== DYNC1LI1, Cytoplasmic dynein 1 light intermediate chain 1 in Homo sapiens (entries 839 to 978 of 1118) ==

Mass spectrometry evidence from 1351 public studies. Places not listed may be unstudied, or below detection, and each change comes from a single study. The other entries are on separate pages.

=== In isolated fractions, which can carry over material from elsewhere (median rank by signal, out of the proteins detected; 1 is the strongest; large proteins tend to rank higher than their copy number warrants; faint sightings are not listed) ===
  vascular smooth muscle cells, extracellular vesicles  rank 1000 of 3900 (1 study)
  hippocampus, lysis buffer extract  rank 1100 of 4300 (1 study)
  NGP cells, plasma membrane  rank 1300 of 5500 (1 study)
  kidney organoids, cellular fraction  rank 1100 of 4100 (1 study)
  retina, lysis buffer extract  rank 1200 of 4400 (1 study)
  glioblastoma cells, mitochondria-associated membranes  rank 1500 of 7500 (1 study)
  HBEC34-KT cells, culture medium  rank 1300 of 5000 (1 study)
  neuroblastoma xenograft, plasma membrane  rank 1200 of 4400 (1 study)
  IMR-5 cells, plasma membrane  rank 1200 of 4500 (1 study)
  cerebral cortex, microvessels  rank 1500 of 6100 (1 study)
  MDA-MB-231 cells, membranes  rank 1300 of 4300 (1 study)
  engineered vascular tissue, soluble extract  rank 1800 of 8100 (1 study)
  engineered vascular tissue, ECM-enriched extract (guanidine)  rank 1900 of 7800 (1 study)
  angular gyrus, sarkosyl-insoluble fraction  rank 2100 of 7500 (1 study)

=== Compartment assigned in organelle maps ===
  cytosol, including cytoskeleton  HCC827 cells, MCF7 cells, NCI-H322 cells
  cytosol  NCI-H1975 cells, NCI-H2009 cells, NCI-H727 cells

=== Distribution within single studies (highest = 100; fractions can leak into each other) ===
  MDA-MB-157 cells 100, HCC1143 cells 78, T47D cells 77, HCC38 cells 74, down to SUM149PT cells 54
  cortical neurons 100, neural progenitor cells 33, induced pluripotent stem cells 18
  liver sinusoidal endothelial cells 100, Kupffer cells 87, hepatic stellate cells 71, hepatocytes 9
  induced pluripotent stem cells 100, RKO cells 96, HT-29 cells 52
  ECRF24 cells 100, Caki-2 cells 81, ACHN cells 49, Caki-1 cells 49, down to A-498 cells 35
  BV-173 cells cell surface 100, KOPN-8 cells cell surface 68, SUP-B15 cells cell surface 65, BEL-1 cells cell surface 53, down to EBV B lymphoblastoid cells cell surface 23
  COR-L24 cells 100, TT cells 45, KYSE-270 cells 33, SU.86.86 cells 32
  SK-BR-3 cells membranes 100, PNT2 cells membranes 95, Caco-2 cells membranes 27
  HEK293T cells 100, Jurkat cells 54, SK-N-AS cells 51, CAL-33 cells 50
  SNU-387 cells 100, Huh7 cells 72, HuH-1 cells 59, HLE cells 55, down to HepG2 cells 38
  BLM cells 100, NCI-H1975 cells 95, LPS141 cells 86, K562 cells 76, down to A431 cells 39
  AsPC-1 cells 100, PANC-1 cells 92, SW1990 cells 79, HPAC cells 57, down to Panc 10.05 cells 46
  SNU-387 cells 100, Huh7 cells 73, HuH-1 cells 61, PLC/PRF/5 cells 56, down to PH5CM-LTb1 cells 33
  NIH:OVCAR-3 cells 100, ES-2 cells 75, IGROV1 cells 71, OVSAHO cells 68, down to CaOV3 cells 47
  bone marrow reticulocytes 100, reticulocytes 27
  fractions of neural stem cells: cytosol 100, whole 84, nucleus 25
  fractions of HEK293T cells: microsomes 100, whole 90, REEP5-positive ER membrane vesicles 56
  fractions of MDA-MB-231 cells: small extracellular vesicles 100, blebbisomes 55, motile vesicles 31, large extracellular vesicles 31

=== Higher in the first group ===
  22Rv1 prostate cancer cells vs benign RWPE-1 cells, both in MEM [human 22Rv1 prostate cancer cells vs human RWPE-1 benign prostate epithelial cells]: 2.6-fold (n=3)
  CR-1-31-B (10 nM, 36 h) vs DMSO [BRAF-inhibitor-resistant human A375R melanoma cells selected with PLX4032]: 1.5-fold (n=4)
  TGS1 knockdown vs control shRNA [human acute myeloid leukaemia cells]: 1.5-fold (n=3)
  bone marrow (immature) reticulocytes vs circulating reticulocytes [human bone marrow reticulocytes vs human circulating reticulocytes isolated from peripheral blood]: 3.6-fold (n=4)
  BT-549 triple-negative breast cancer cells vs non-tumorigenic MCF-10A cells [human BT-549 breast cancer cells vs human MCF-10A breast epithelial cells]: 2.2-fold (n=9)
  SARS-CoV-2 infection (24 h) vs mock [human Calu-3 cells]: 1.7-fold (n=3)
  day 43 vs day 0 of differentiation [human cerebral organoids derived from stem cells]: 1.5-fold (n=4)
  day 70 vs day 0 of differentiation [human cerebral organoids derived from stem cells]: 1.8-fold (n=4)
  day 120 vs day 0 of differentiation [human cerebral organoids derived from stem cells]: 1.7-fold (n=4)
  neurons vs neural progenitor cells [cortical neurons differentiated from human induced pluripotent stem cells vs neural progenitor cells differentiated from human induced pluripotent stem cells]: 2.8-fold (n=6)
  cortical organoids (IDMA medium) vs undifferentiated iPSCs [10-week cortical organoids differentiated from human induced pluripotent stem cells vs human induced pluripotent stem cells (UCLiOO017-A-1 line)]: 2.6-fold (n=3)
  cortical organoids (BrainPhys medium) vs undifferentiated iPSCs [10-week cortical organoids differentiated from human induced pluripotent stem cells vs human induced pluripotent stem cells (UCLiOO017-A-1 line)]: 2-fold (n=3)
  Ngn2-induced neurons (18 days) vs hiPSCs [human hiPSC-derived Ngn2-induced neurons vs human hiPSCs]: 2.7-fold (n=2)
  day 4 vs day 0 of neuronal differentiation [H9 human embryonic stem cells differentiating into induced neurons by NGN2 induction]: 1.3-fold (n=2)
  day 6 vs day 0 of neuronal differentiation [H9 human embryonic stem cells differentiating into induced neurons by NGN2 induction]: 1.6-fold (n=2)
  day 8 vs day 0 of neuronal differentiation [H9 human embryonic stem cells differentiating into induced neurons by NGN2 induction]: 1.8-fold (n=2)
  day 10 vs day 0 of neuronal differentiation [H9 human embryonic stem cells differentiating into induced neurons by NGN2 induction]: 2.1-fold (n=2)
  day 12 vs day 0 of neuronal differentiation [H9 human embryonic stem cells differentiating into induced neurons by NGN2 induction]: 2.5-fold (n=2)
  9 days of differentiation vs undifferentiated iPSCs [human iPSC-derived NGN2-induced glial-free excitatory neurons (igNeurons) differentiated from iPSCs]: 2.5-fold (n=3)
  day 40 neurons vs undifferentiated iPSCs [human iPSC-derived NGN2-induced glial-free excitatory neurons (igNeurons) differentiated from iPSCs]: 2-fold (n=3)
  day 7 of neuronal induction vs undifferentiated iPSCs [human iPSC-derived cells carrying doxycycline-inducible NGN2, cultured feeder-free]: 3.6-fold (n=3)
  day 14 of neuronal induction vs undifferentiated iPSCs [human iPSC-derived cells carrying doxycycline-inducible NGN2, cultured feeder-free]: 2.7-fold (n=3)
  day 60 vs day 5 of maturation, wild type [human iPSC-derived cardiomyocytes]: 3.8-fold (n=3)
  IFNγ plus LPS (48 h) vs untreated [macrophages differentiated from human induced pluripotent stem cells]: 1.6-fold (n=3)
  IFNγ plus LPS vs IL-4 (48 h) [macrophages differentiated from human induced pluripotent stem cells]: 1.6-fold (n=3)
  day 7 of neuronal differentiation vs undifferentiated iPSCs [human KOLF2.1J iPSCs differentiated into neurons in culture]: 2.7-fold (n=5)
  day 10 of neuronal differentiation vs undifferentiated iPSCs [human KOLF2.1J iPSCs differentiated into neurons in culture]: 3.3-fold (n=5)
  day 14 of neuronal differentiation vs undifferentiated iPSCs [human KOLF2.1J iPSCs differentiated into neurons in culture]: 2.9-fold (n=5)
  day 21 of neuronal differentiation vs undifferentiated iPSCs [human KOLF2.1J iPSCs differentiated into neurons in culture]: 2.7-fold (n=5)
  day 28 of neuronal differentiation vs undifferentiated iPSCs [human KOLF2.1J iPSCs differentiated into neurons in culture]: 2.6-fold (n=5)
  day 5 vs day 0 of doxycycline-induced NGN3 differentiation [human NGN3-inducible iPSC-derived neurons (NGN3m line) differentiated in culture]: 2.7-fold (n=3)
  day 5 vs day 3 of doxycycline-induced NGN3 differentiation [human NGN3-inducible iPSC-derived neurons (NGN3m line) differentiated in culture]: 1.9-fold (n=3)
  hepatocellular carcinoma tumor vs adjacent non-tumor tissue [liver tissue from patients with hepatocellular carcinoma]: 1.7-fold (n=124)
  lymphocyte-rich hepatocellular carcinoma vs adjacent normal tissue [formalin-fixed paraffin-embedded liver tissue from patients with hepatocellular carcinoma]: 2.4-fold (n=13)
  LNCaP prostate cancer cells vs benign RWPE-1 cells, both in MEM [human LNCaP prostate cancer cells vs human RWPE-1 benign prostate epithelial cells]: 2-fold (n=3)
  10 nM R1881 vs ethanol vehicle [human LNCaP cells grown in charcoal-stripped serum medium]: 1.7-fold (n=3)
  day 15 of differentiation vs day 0, wild type [human LUHMES cells differentiated towards neurons in culture]: 2.5-fold (n=3)
  CL1-5 cell line vs CL1-0 cell line [membrane proteins from human lung adenocarcinoma cell lines]: 1.7-fold (n=3)
  long-term estrogen-deprived (LTED) vs parental, both serum-starved and unstimulated [human MCF7 breast cancer cells]: 1.5-fold (n=3)
  long-term estrogen-deprived (LTED) cells in their own estrogen-free medium vs parental cells in normal medium [human MCF7 breast cancer cells]: 1.7-fold (n=3)
  long-term estrogen deprivation vs parental regular medium [human MCF7 breast cancer cells]: 1.6-fold (n=3)
  MDA-MB-231 triple-negative breast cancer cells vs non-tumorigenic MCF-10A cells [human MDA-MB-231 breast cancer cells vs human MCF-10A breast epithelial cells]: 2.6-fold (n=9)
  neural progenitor cells vs pluripotent stem cells [neural progenitor cells differentiated from human induced pluripotent stem cells vs human induced pluripotent stem cells]: 1.8-fold (n=6)
  day 21 neural stem cells vs day 0 iPSCs [3D neural stem cell spheroids derived from human SBAD2 iPSCs by neural induction vs human SBAD2 induced pluripotent stem cells]: 1.6-fold (n=5)
  PC3 prostate cancer cells vs benign RWPE-1 cells, both in MEM [human PC3 prostate cancer cells vs human RWPE-1 benign prostate epithelial cells]: 2.9-fold (n=3)
  2 days after wounding vs 1 day after wounding [full-thickness skin biopsies from leg wounds of healthy older adults]: 1.4-fold (n=14)
  7 days after wounding vs 1 day after wounding [full-thickness skin biopsies from leg wounds of healthy older adults]: 1.3-fold (n=14)
  endometrial cancer vs symptomatic controls without cancer [voided urine of symptomatic post-menopausal women]: 2.7-fold (n=49)

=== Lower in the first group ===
  120 days of differentiation vs undifferentiated stem cells [human neocortex-derived neuroepithelial stem cell cultures]: 2-fold (n=2)
  aneurysm tissue without thrombus vs control aorta [infrarenal abdominal aorta tissue from human adults]: 2.8-fold (n=5)
  lesional psoriasis skin vs healthy control skin [laser-microdissected inner epidermis (excluding stratum corneum) of human skin biopsies]: 1.6-fold (n=8)
  pro-fibrotic conditions (no bFGF, higher seeding density) vs control (bFGF) [decellularized extracellular matrix deposited by iPSC-derived cardiac fibroblasts]: 1.9-fold (n=3)
  day 4 of differentiation vs day 0 iPSCs [human Ff-I01 iPSCs differentiated into hepatocyte-like cells in 2D culture]: 1.6-fold (n=2)
  day 7 of differentiation vs day 0 iPSCs [human Ff-I01 iPSCs differentiated into hepatocyte-like cells in 2D culture]: 2.8-fold (n=3)
  day 9 of differentiation vs day 0 iPSCs [human Ff-I01 iPSCs differentiated into hepatocyte-like cells in 2D culture]: 2-fold (n=3)
  day 11 of differentiation vs day 0 iPSCs [human Ff-I01 iPSCs differentiated into hepatocyte-like cells in 2D culture]: 1.8-fold (n=3); this study has 3 more such comparisons
  chronic BRAF-inhibitor resistant vs parental, both DMSO-treated [human K029A melanoma cells]: 1.4-fold (n=3)
  CAF-induced MDSC vs immature dendritic cells [monocyte-derived myeloid cells from healthy human blood donors]: 1.7-fold (n=3)
  differentiation medium vs proliferation medium [immortalized human skeletal muscle cells (7304.1 line) in differentiation medium vs immortalized human skeletal muscle cells (7304.1 line) in proliferation medium]: 1.5-fold (n=3)
  500 nM brequinar (7 days) vs DMSO [human PaTu-8902 pancreatic cancer cells]: 1.5-fold (n=3)
  FB23-2 (8 µM, 24 h) vs DMSO [patient-derived SU-DIPGXIII diffuse midline glioma cells]: 1.8-fold (n=3)
  MZ1-resistant vs parental [human SUM159 breast cancer cells]: 1.6-fold (n=4)
  etoposide-resistant WERI-ETOR vs parental WERI-RB1 [human WERI-RB1 retinoblastoma cells]: 1.7-fold (n=5)

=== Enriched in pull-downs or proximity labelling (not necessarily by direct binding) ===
  6psHA pull-down vs biotin alone [pull-downs with NeutrAvidin beads from lysates of human bone marrow stromal cells]: quantified only in 6psHA (n=5)
  GFP-ERCC1 R156W pull-down vs GFP alone, after UV [anti-GFP pull-downs from human ERCC1-deficient cells expressing GFP constructs]: quantified only in R156W UV (n=4)
  Sid bait pull-down vs resin without bait, untreated cells [Sid-bait resin pull-downs from human cultured cells]: quantified only in untreated, Sid (n=3)
  biotin labeling vs no biotin, both after bafilomycin A1 pretreatment [streptavidin pull-downs from human cells expressing miniTurbo-OPTN-GFP]: 5.4-fold (n=4)
  FLAG-TurboID-UPF1 vs FLAG-TurboID alone, in SMG7 knockout cells [streptavidin pull-downs of biotinylated proteins from human Flp-In T-REx 293 cells expressing FLAG-TurboID constructs]: quantified only in UPF1 SMG7 KO (n=3)
  ADAR1 p150 EAA mutant bait vs GFP control bait, no interferon [tagged-bait pull-downs from human Flp-In T-REx 293 cells]: 4-fold (n=3)
  RNA1.2 sense probe vs antisense probe [lncRNA RAP-MS pull-downs from human foreskin fibroblasts lytically infected with HCMV Toledo]: quantified only in RNA1.2 sense (n=2)
  anti-Protrudin immunoprecipitation vs no-antibody control [immunoprecipitates from DSP-crosslinked human HCT116 cells]: 3-fold (n=3)
  GFP-METTL9 pull-down vs GFP alone [GFP-Trap pull-downs from human HEK-293 T-REx Flp-In cells]: 5.7-fold (n=3)
  10 µM P4:30 probe vs DMSO without probe [streptavidin pull-downs of probe-labeled proteins from HEK293 cell lysate]: 3.3-fold (n=4, technical repeats)
  TurboID-SCAPER pull-down vs untagged cells, both with combretastatin A4 [streptavidin pull-downs of biotinylated proteins from human Flp-In T-REx HEK293 cells]: 9.2-fold (n=2)
  APEX2-ULK1 vs APEX2 alone, both with non-targeting siRNA [APEX2 proximity-labelling streptavidin pull-downs from human HEK293 Flp-In T-REx cells]: 4.9-fold (n=3)
  APEX2-ULK1 vs APEX2 alone, both with FIP200 siRNA [APEX2 proximity-labelling streptavidin pull-downs from human HEK293 Flp-In T-REx cells]: 2.5-fold (n=3)
  PKA C alpha W197R pull-down vs negative control [anti-FLAG pull-downs from human HEK293 cells]: quantified only in PKA Ca W197R (n=2)
  APEX2-SEC12 vs APEX2 alone, in TECPR2 mutant cells [human 293T cells expressing APEX2 alone or APEX2-tagged ER exit site components]: 3.2-fold (n=4)
  APEX2-SEC13 vs APEX2 alone, in TECPR2 mutant cells [human 293T cells expressing APEX2 alone or APEX2-tagged ER exit site components]: 4.1-fold (n=4)
  APEX2-SEC16A vs APEX2 alone, in TECPR2 mutant cells [human 293T cells expressing APEX2 alone or APEX2-tagged ER exit site components]: 6.2-fold (n=4)
  APEX2-SEC23A vs APEX2 alone, in TECPR2 mutant cells [human 293T cells expressing APEX2 alone or APEX2-tagged ER exit site components]: 3-fold (n=4); this study has 3 more such comparisons
  SFB-FAM134B pull-down vs SFB-empty pull-down, both with non-targeting siRNA [pull-downs of SFB-tagged proteins from human HEK293T cells]: 2.1-fold (n=3)
  E6AP-Ub conjugate pull-down vs ubiquitin bait pull-down [Strep-Tactin XT pull-downs from human HEK293T cell lysate]: quantified only in E6AP-Ub bait (n=3)
  IFNAR2-TurboID vs Lyn11-GFP-TurboID, both with IFN-α2 for 20 min [streptavidin pull-downs of biotinylated proteins from human MRC-5/hTERT lung fibroblasts expressing TurboID fusions]: quantified only in IFNAR2 20 min (n=3)
  IFNAR2-TurboID vs Lyn11-GFP-TurboID, both with IFN-α2 for 60 min [streptavidin pull-downs of biotinylated proteins from human MRC-5/hTERT lung fibroblasts expressing TurboID fusions]: quantified only in IFNAR2 60 min (n=3)
  BirA-KINDLIN3 vs wild type, both with biotin [streptavidin pull-downs from human NB4 promyelocytic leukemia cells differentiated with ATRA for 7 days]: quantified only in BirA-KINDLIN3 + biotin (n=3)
  endocytosed biotinylated capture vs control capture, hypoxia [streptavidin pull-downs from patient-derived glioblastoma culture U3047MG]: 10-fold (n=3)
  OB-b3 probe vs parent compound OB-b alone [streptavidin-type (NeutrAvidin) enrichment of probe-labelled proteins from human SJSA-1 cells]: quantified only in probe (n=4)
  Flag-Tet2CD pull-down vs empty vector pull-down [anti-FLAG pull-downs from human SW620 colon cancer cells]: quantified only in SW620 Tet2CD (n=3, technical repeats)
  APEX2-ULK1 wild type vs APEX2 alone, both tethered to mitochondria [APEX2 proximity-labelling streptavidin pull-downs from human U2OS Flp-In T-REx cells expressing mitochondria-anchored FRB-FIS1]: 4.7-fold (n=3)

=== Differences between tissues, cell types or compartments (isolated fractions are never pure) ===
  anion exchange late peak vs protein extract [guanidine-HCl extracts of thoracic aortic aneurysm tissue from patients]: 6.3-fold lower (n=4)
  density fraction 4 (endo-lysosomal-enriched EVs) vs fraction 1 (plasma membrane-enriched EVs) [extracellular vesicles isolated by density gradient from postmortem brain tissue of individuals with Alzheimer's disease]: 2.7-fold higher (n=8)
  nucleus vs cytosol, resting cells [Homo sapiens CD4+ T cells]: 3.5-fold lower (n=3)
  membrane/organelle fraction vs cytosol, resting cells [Homo sapiens CD4+ T cells]: 3.6-fold lower (n=3)
  cortical plate vs ventricular zone [microdissected layers of human developing neocortex]: 2.2-fold higher (n=4, technical repeats)
  nucleus vs cytoplasm in mock-infected cells [Homo sapiens cultured cells]: 5.9-fold lower (n=4)
  supermeres vs extracellular vesicle pellet, 2D culture [conditioned medium of human DiFi colorectal cancer cells]: 4.5-fold lower (n=3)
  supermeres vs extracellular vesicle pellet, 3D culture [conditioned medium of human DiFi colorectal cancer cells]: quantified only in EV pellet 3D (n=3)
  fibroblastic foci vs IPF alveoli [laser-capture microdissected formalin-fixed lung tissue from humans]: 1.8-fold lower (n=12)
  fibroblasts vs iPSCs [Homo sapiens]: 1.3-fold higher (n=3)
  foreskin fibroblasts vs HS980 embryonic stem cells [Homo sapiens]: 1.4-fold higher (n=3)
  nuclear vs cytoplasmic fraction, mock-infected [Homo sapiens foreskin fibroblasts]: 5.2-fold lower (n=3)
  nuclear fraction vs cytoplasmic fraction [Homo sapiens HEK293F cells]: 2.2-fold lower (n=4)
  hepatic stellate cells vs hepatocytes [Homo sapiens]: 7.1-fold higher (n=3)
  HT-29 cells vs iPSCs [Homo sapiens]: 1.8-fold lower (n=3)
  KURAMOCHI vs NIHOVCAR3 cells [Homo sapiens]: 1.6-fold lower (n=6)